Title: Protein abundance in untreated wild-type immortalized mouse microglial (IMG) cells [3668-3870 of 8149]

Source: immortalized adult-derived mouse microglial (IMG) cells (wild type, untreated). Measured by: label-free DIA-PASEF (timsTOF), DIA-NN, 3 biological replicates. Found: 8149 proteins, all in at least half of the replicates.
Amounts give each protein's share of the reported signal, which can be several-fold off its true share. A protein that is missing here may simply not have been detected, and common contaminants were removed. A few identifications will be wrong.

3668. Gorasp1, Golgi reassembly-stacking protein 1 [Q91X51] | 44 ppm
3669. Slc25a17, Peroxisomal membrane protein PMP34 [O70579] | 44 ppm
3670. Ugdh, UDP-glucose 6-dehydrogenase [O70475] | 44 ppm
3671. Ndufaf3, NADH dehydrogenase [ubiquinone] 1 alpha subcomplex assembly factor 3 [Q9JKL4] | 44 ppm
3672. Ndufb7, NADH dehydrogenase [ubiquinone] 1 beta subcomplex subunit 7 [Q9CR61] | 44 ppm
3673. Nadk, NAD kinase [P58058] | 44 ppm
3674. Thoc5, THO complex subunit 5 homolog [Q8BKT7] | 44 ppm
3675. Pdk3, [Pyruvate dehydrogenase (acetyl-transferring)] kinase isozyme 3, mitochondrial [Q922H2] | 44 ppm
3676. Abcb8, Mitochondrial potassium channel ATP-binding subunit [Q9CXJ4] | 44 ppm
3677. Gpx1, Glutathione peroxidase 1 [P11352] | 44 ppm
3678. Ndufb4, NADH dehydrogenase [ubiquinone] 1 beta subcomplex subunit 4 [Q9CQC7] | 44 ppm
3679. Wdr33, pre-mRNA 3' end processing protein WDR33 [Q8K4P0] | 44 ppm
3680. Rbbp6, E3 ubiquitin-protein ligase RBBP6 [P97868] | 44 ppm
3681. Ppwd1, Peptidylprolyl isomerase domain and WD repeat-containing protein 1 [Q8CEC6] | 44 ppm
3682. Celsr3, Cadherin EGF LAG seven-pass G-type receptor 3 [Q91ZI0] | 44 ppm
3683. Nt5dc1, 5'-nucleotidase domain-containing protein 1 [Q8C5P5] | 43 ppm
3684. Crtc3, CREB-regulated transcription coactivator 3 [Q91X84] | 43 ppm
3685. Xrn1, 5'-3' exoribonuclease 1 [P97789] | 43 ppm
3686. Ctu1, Cytoplasmic tRNA 2-thiolation protein 1 [Q99J10] | 43 ppm
3687. Zfp971, Zinc finger protein 971 [A2BFG8] | 43 ppm
3688. Rsbn1, Lysine-specific demethylase 9 [Q80T69] | 43 ppm
3689. Trim32, E3 ubiquitin-protein ligase TRIM32 [Q8CH72] | 43 ppm
3690. Map3k20, Mitogen-activated protein kinase kinase kinase 20 [Q9ESL4] | 43 ppm
3691. Add1, Alpha-adducin [Q9QYC0] | 43 ppm
3692. Morf4l1, Mortality factor 4-like protein 1 [P60762] | 43 ppm
3693. Bltp2, Bridge-like lipid transfer protein family member 2 [Q5SYL3] | 43 ppm
3694. Prune1, Exopolyphosphatase PRUNE1 [Q8BIW1] | 43 ppm
3695. Ubr1, E3 ubiquitin-protein ligase UBR1 [O70481] | 43 ppm
3696. Ogfr, Opioid growth factor receptor [Q99PG2] | 43 ppm
3697. Vmp1, Vacuole membrane protein 1 [Q99KU0] | 43 ppm
3698. Cdc23, Cell division cycle protein 23 homolog [Q8BGZ4] | 43 ppm
3699. Slc66a3, Solute carrier family 66 member 3 [Q8C6U2] | 43 ppm
3700. Ppp1r9b, Neurabin-2 [Q6R891] | 43 ppm
3701. Kctd9, BTB/POZ domain-containing protein KCTD9 [Q80UN1] | 43 ppm
3702. G6pc3, Glucose-6-phosphatase 3 [Q6NSQ9] | 43 ppm
3703. Cxxc1, CXXC-type zinc finger protein 1 [Q9CWW7] | 43 ppm
3704. Commd4, COMM domain-containing protein 4 [Q9CQ02] | 43 ppm
3705. Zng1, Zinc-regulated GTPase metalloprotein activator 1 [Q8VEH6] | 43 ppm
3706. Tmed3, Transmembrane emp24 domain-containing protein 3 [Q78IS1] | 43 ppm
3707. Cdc40, Pre-mRNA-processing factor 17 [Q9DC48] | 43 ppm
3708. Fbxo3, F-box only protein 3 [Q9DC63] | 43 ppm
3709. Golph3, Golgi phosphoprotein 3 [Q9CRA5] | 43 ppm
3710. Phf14, PHD finger protein 14 [Q9D4H9] | 43 ppm
3711. Trappc12, Trafficking protein particle complex subunit 12 [Q8K2L8] | 43 ppm
3712. Tob2, Protein Tob2 [Q9JM55] | 43 ppm
3713. Tcp11l2, T-complex protein 11-like protein 2 [Q8K1H7] | 43 ppm
3714. Camkk2, Calcium/calmodulin-dependent protein kinase kinase 2 [Q8C078] | 43 ppm
3715. Zc3hav1, Zinc finger CCCH-type antiviral protein 1 [D3Z5I1] | 43 ppm
3716. Septin8, Septin-8 [Q8CHH9] | 43 ppm
3717. Nme3, Nucleoside diphosphate kinase 3 [Q9WV85] | 43 ppm
3718. Ptdss1, Phosphatidylserine synthase 1 [Q99LH2] | 43 ppm
3719. Kif2c, Kinesin-like protein KIF2C [Q922S8] | 43 ppm
3720. Cnp, 2',3'-cyclic-nucleotide 3'-phosphodiesterase [P16330] | 43 ppm
3721. Rad23a, UV excision repair protein RAD23 homolog A [P54726] | 43 ppm
3722. Stxbp4, Syntaxin-binding protein 4 [Q9WV89] | 43 ppm
3723. Rbm10, RNA-binding protein 10 [Q99KG3] | 43 ppm
3724. Slc30a7, Zinc transporter 7 [Q9JKN1] | 43 ppm
3725. Fryl, FRY-like transcription coactivator [F8VQ05] | 43 ppm
3726. Spryd4, SPRY domain-containing protein 4 [Q91WK1] | 42 ppm
3727. Inf2, Inverted formin-2 [Q0GNC1] | 42 ppm
3728. Gnpda2, Glucosamine-6-phosphate deaminase 2 [Q9CRC9] | 42 ppm
3729. Eif4ebp2, Eukaryotic translation initiation factor 4E-binding protein 2 [P70445] | 42 ppm
3730. Fkrp, Ribitol 5-phosphate transferase FKRP [Q8CG64] | 42 ppm
3731. Sh3gl1, Endophilin-A2 [Q62419] | 42 ppm
3732. Dnph1, 5-hydroxymethyl-dUMP N-hydrolase [Q80VJ3] | 42 ppm
3733. Chaf1a, Chromatin assembly factor 1 subunit A [Q9QWF0] | 42 ppm
3734. Cdk9, Cyclin-dependent kinase 9 [Q99J95] | 42 ppm
3735. Maged1, Melanoma-associated antigen D1 [Q9QYH6] | 42 ppm
3736. Brap, BRCA1-associated protein [Q99MP8] | 42 ppm
3737. Aspscr1, Tether containing UBX domain for GLUT4 [Q8VBT9] | 42 ppm
3738. Smarcal1, SWI/SNF-related matrix-associated actin-dependent regulator of chromatin subfamily A-like protein 1 [Q8BJL0] | 42 ppm
3739. Igsf8, Immunoglobulin superfamily member 8 [Q8R366] | 42 ppm
3740. Nepro, Nucleolus and neural progenitor protein [Q8R2U2] | 42 ppm
3741. Rbm42, RNA-binding protein 42 [Q91V81] | 42 ppm
3742. Gpt2, Alanine aminotransferase 2 [Q8BGT5] | 42 ppm
3743. Atp6v0a2, V-type proton ATPase 116 kDa subunit a 2 [P15920] | 42 ppm
3744. Gcdh, Glutaryl-CoA dehydrogenase, mitochondrial [Q60759] | 42 ppm
3745. Ppp6r1, Serine/threonine-protein phosphatase 6 regulatory subunit 1 [Q7TSI3] | 42 ppm
3746. Adat2, tRNA-specific adenosine deaminase 2 [Q6P6J0] | 42 ppm
3747. Paip1, Polyadenylate-binding protein-interacting protein 1 [Q8VE62] | 42 ppm
3748. Mfsd1, Lysosomal dipeptide transporter MFSD1 [Q9DC37] | 42 ppm
3749. Ivns1abp, Influenza virus NS1A-binding protein homolog [Q920Q8] | 42 ppm
3750. Atg13, Autophagy-related protein 13 [Q91YI1] | 42 ppm
3751. Abhd10, Palmitoyl-protein thioesterase ABHD10, mitochondrial [Q6PE15] | 42 ppm
3752. Apaf1, Apoptotic protease-activating factor 1 [O88879] | 42 ppm
3753. Akt2, RAC-beta serine/threonine-protein kinase [Q60823] | 42 ppm
3754. Rbm27, RNA-binding protein 27 [Q5SFM8] | 42 ppm
3755. Eloa, Elongin-A [Q8CB77] | 42 ppm
3756. Adam10, Disintegrin and metalloproteinase domain-containing protein 10 [O35598] | 42 ppm
3757. Terf2, Telomeric repeat-binding factor 2 [O35144] | 42 ppm
3758. Med20, Mediator of RNA polymerase II transcription subunit 20 [Q9R0X0] | 42 ppm
3759. Ptpre, Receptor-type tyrosine-protein phosphatase epsilon [P49446] | 42 ppm
3760. Entpd1, Ectonucleoside triphosphate diphosphohydrolase 1 [P55772] | 42 ppm
3761. Tyw3, tRNA wybutosine-synthesizing protein 3 homolog [Q8BSA9] | 42 ppm
3762. Nfkb2, Nuclear factor NF-kappa-B p100 subunit [Q9WTK5] | 42 ppm
3763. Xrcc6, X-ray repair cross-complementing protein 6 [P23475] | 42 ppm
3764. Cers5, Ceramide synthase 5 [Q9D6K9] | 42 ppm
3765. Myl1/Myl3, Myosin light chain 1/3, skeletal muscle isoform [P05977] | 42 ppm
3766. Ipo8, Importin-8 [Q7TMY7] | 42 ppm
3767. Tmbim6, Bax inhibitor 1 [Q9D2C7] | 42 ppm
3768. Pqbp1, Polyglutamine-binding protein 1 [Q91VJ5] | 42 ppm
3769. Tmem209, Transmembrane protein 209 [Q8BRG8] | 42 ppm
3770. Mrps18b, Small ribosomal subunit protein mS40 [Q99N84] | 42 ppm
3771. Zc3h14, Zinc finger CCCH domain-containing protein 14 [Q8BJ05] | 42 ppm
3772. Tor3a, Torsin-3A [Q9ER38] | 42 ppm
3773. Nck1, SH2/SH3 adapter protein Nck1 [Q99M51] | 42 ppm
3774. Tle3, Transducin-like enhancer protein 3 [Q08122] | 41 ppm
3775. Elp4, Elongator complex protein 4 [Q9ER73] | 41 ppm
3776. Gne, Bifunctional UDP-N-acetylglucosamine 2-epimerase/N-acetylmannosamine kinase [Q91WG8] | 41 ppm
3777. Ercc4, DNA repair endonuclease XPF [Q9QZD4] | 41 ppm
3778. Mettl26, Methyltransferase-like 26 [Q9DCS2] | 41 ppm
3779. Cnot7, CCR4-NOT transcription complex subunit 7 [Q60809] | 41 ppm
3780. Naip5, Baculoviral IAP repeat-containing protein 1e [Q9R016] | 41 ppm
3781. Casp9, Caspase-9 [Q8C3Q9] | 41 ppm
3782. Rnf2, E3 ubiquitin-protein ligase RING2 [Q9CQJ4] | 41 ppm
3783. Tlr2, Toll-like receptor 2 [Q9QUN7] | 41 ppm
3784. Pcbd2, Pterin-4-alpha-carbinolamine dehydratase 2 [Q9CZL5] | 41 ppm
3785. Dph5, Diphthine methyl ester synthase [Q9CWQ0] | 41 ppm
3786. Ndufa5, NADH dehydrogenase [ubiquinone] 1 alpha subcomplex subunit 5 [Q9CPP6] | 41 ppm
3787. Rabif, Guanine nucleotide exchange factor MSS4 [Q91X96] | 41 ppm
3788. Ints7, Integrator complex subunit 7 [Q7TQK1] | 41 ppm
3789. Cln8, Protein CLN8 [Q9QUK3] | 41 ppm
3790. Rtf2, Replication termination factor 2 [Q99K95] | 41 ppm
3791. Dpy19l1, Protein C-mannosyl-transferase DPY19L1 [A6X919] | 41 ppm
3792. Edem3, ER degradation-enhancing alpha-mannosidase-like protein 3 [Q2HXL6] | 41 ppm
3793. Retreg3, Reticulophagy regulator 3 [Q9CQV4] | 41 ppm
3794. Slc17a5, Sialin [Q8BN82] | 41 ppm
3795. Lsm14a, Protein LSM14 homolog A [Q8K2F8] | 41 ppm
3796. Flcn, Folliculin [Q8QZS3] | 41 ppm
3797. Gstz1, Maleylacetoacetate isomerase [Q9WVL0] | 41 ppm
3798. Sqle, Squalene monooxygenase [P52019] | 41 ppm
3799. Ubr5, E3 ubiquitin-protein ligase UBR5 [Q80TP3] | 41 ppm
3800. Psmd10, 26S proteasome non-ATPase regulatory subunit 10 [Q9Z2X2] | 41 ppm
3801. Cmtr1, Cap-specific mRNA (nucleoside-2'-O-)-methyltransferase 1 [Q9DBC3] | 41 ppm
3802. Ccdc50, Coiled-coil domain-containing protein 50 [Q810U5] | 41 ppm
3803. Ppil2, RING-type E3 ubiquitin-protein ligase PPIL2 [Q9D787] | 41 ppm
3804. Aldh3a2, Aldehyde dehydrogenase family 3 member A2 [P47740] | 41 ppm
3805. Abi3, ABI gene family member 3 [Q8BYZ1] | 41 ppm
3806. Hps1, BLOC-3 complex member HPS1 [O08983] | 41 ppm
3807. Med4, Mediator of RNA polymerase II transcription subunit 4 [Q9CQA5] | 41 ppm
3808. Ddx3y, ATP-dependent RNA helicase DDX3Y [Q62095] | 41 ppm
3809. Dnaaf5, Dynein axonemal assembly factor 5 [B9EJR8] | 41 ppm
3810. Slc12a4, Solute carrier family 12 member 4 [Q9JIS8] | 41 ppm
3811. Aak1, AP2-associated protein kinase 1 [Q3UHJ0] | 41 ppm
3812. Araf, Serine/threonine-protein kinase A-Raf [P04627] | 41 ppm
3813. Psme4, Proteasome activator complex subunit 4 [Q5SSW2] | 41 ppm
3814. Pip4k2b, Phosphatidylinositol 5-phosphate 4-kinase type-2 beta [Q80XI4] | 41 ppm
3815. Zc3hc1, Zinc finger C3HC-type protein 1 [Q80YV2] | 41 ppm
3816. Eral1, GTPase Era, mitochondrial [Q9CZU4] | 41 ppm
3817. Cog5, Conserved oligomeric Golgi complex subunit 5 [Q8C0L8] | 41 ppm
3818. Rsrc2, Arginine/serine-rich coiled-coil protein 2 [A2RTL5] | 41 ppm
3819. Ylpm1, YLP motif-containing protein 1 [Q9R0I7] | 41 ppm
3820. Ankhd1, Ankyrin repeat and KH domain-containing 1 [E9PUR0] | 41 ppm
3821. Gipc1, PDZ domain-containing protein GIPC1 [Q9Z0G0] | 41 ppm
3822. Stn1, CST complex subunit STN1 [Q8K2X3] | 41 ppm
3823. Foxp1, Forkhead box protein P1 [P58462] | 41 ppm
3824. Ptpn12, Tyrosine-protein phosphatase non-receptor type 12 [P35831] | 41 ppm
3825. Ticrr, Treslin [Q8BQ33] | 41 ppm
3826. Mcu, Calcium uniporter protein, mitochondrial [Q3UMR5] | 41 ppm
3827. Crnkl1, Crooked neck-like protein 1 [P63154] | 41 ppm
3828. Nudt2, Bis(5'-nucleosyl)-tetraphosphatase [asymmetrical] [P56380] | 40 ppm
3829. Dctn3, Dynactin subunit 3 [Q9Z0Y1] | 40 ppm
3830. Tex264, Testis-expressed protein 264 homolog [E9Q137] | 40 ppm
3831. Cnot3, CCR4-NOT transcription complex subunit 3 [Q8K0V4] | 40 ppm
3832. Tmem192, Transmembrane protein 192 [Q9CXT7] | 40 ppm
3833. Praf2, PRA1 family protein 2 [Q9JIG8] | 40 ppm
3834. Cox17, Cytochrome c oxidase copper chaperone [P56394] | 40 ppm
3835. Apobec3, DNA dC->dU-editing enzyme APOBEC-3 [Q99J72] | 40 ppm
3836. Hells, Lymphocyte-specific helicase [Q60848] | 40 ppm
3837. Ppp4r1, Serine/threonine-protein phosphatase 4 regulatory subunit 1 [Q8K2V1] | 40 ppm
3838. Usp48, Ubiquitin carboxyl-terminal hydrolase 48 [Q3V0C5] | 40 ppm
3839. Chp1, Calcineurin B homologous protein 1 [P61022] | 40 ppm
3840. Mcmbp, Mini-chromosome maintenance complex-binding protein [Q8R3C0] | 40 ppm
3841. Acox1, Peroxisomal acyl-coenzyme A oxidase 1 [Q9R0H0] | 40 ppm
3842. Srcap, Snf2-related CREBBP activator protein [A0A087WNL7] | 40 ppm
3843. Pdia5, Protein disulfide-isomerase A5 [Q921X9] | 40 ppm
3844. Pom121, Nuclear envelope pore membrane protein POM 121 [Q8K3Z9] | 40 ppm
3845. Tfdp1, Transcription factor Dp-1 [Q08639] | 40 ppm
3846. Ibtk, Inhibitor of Bruton tyrosine kinase [Q6ZPR6] | 40 ppm
3847. Sash1, SAM and SH3 domain-containing protein 1 [P59808] | 40 ppm
3848. Coq3, Ubiquinone biosynthesis O-methyltransferase, mitochondrial [Q8BMS4] | 40 ppm
3849. Lhpp, Phospholysine phosphohistidine inorganic pyrophosphate phosphatase [Q9D7I5] | 40 ppm
3850. Eri3, ERI1 exoribonuclease 3 [Q8C460] | 40 ppm
3851. Lsm1, U6 snRNA-associated Sm-like protein LSm1 [Q8VC85] | 40 ppm
3852. Crk, Adapter molecule crk [Q64010] | 40 ppm
3853. Ehbp1l1, EH domain-binding protein 1-like protein 1 [Q99MS7] | 40 ppm
3854. Nbn, Nibrin [Q9R207] | 40 ppm
3855. Foxred1, FAD-dependent oxidoreductase domain-containing protein 1 [Q3TQB2] | 40 ppm
3856. Plcb3, 1-phosphatidylinositol 4,5-bisphosphate phosphodiesterase beta-3 [P51432] | 40 ppm
3857. Smn1, Survival motor neuron protein [P97801] | 40 ppm
3858. Timm9, Mitochondrial import inner membrane translocase subunit Tim9 [Q9WV98] | 40 ppm
3859. Dok3, Docking protein 3 [Q9QZK7] | 40 ppm
3860. Fam162a, Protein FAM162A [Q9D6U8] | 40 ppm
3861. Dnajb6, DnaJ homolog subfamily B member 6 [O54946] | 40 ppm
3862. Slc15a4, Solute carrier family 15 member 4 [Q91W98] | 40 ppm
3863. Ubl7, Ubiquitin-like protein 7 [Q91W67] | 40 ppm
3864. Alg8, Dolichyl pyrophosphate Glc1Man9GlcNAc2 alpha-1,3-glucosyltransferase [Q6P8H8] | 40 ppm
3865. Vav3, Guanine nucleotide exchange factor VAV3 [Q9R0C8] | 40 ppm
3866. Cd180, CD180 antigen [Q62192] | 39 ppm
3867. Mysm1, Deubiquitinase MYSM1 [Q69Z66] | 39 ppm
3868. Cd82, CD82 antigen [P40237] | 39 ppm
3869. Nudt14, Uridine diphosphate glucose pyrophosphatase NUDT14 [Q9D142] | 39 ppm
3870. Plgrkt, Plasminogen receptor (KT) [Q9D3P8] | 39 ppm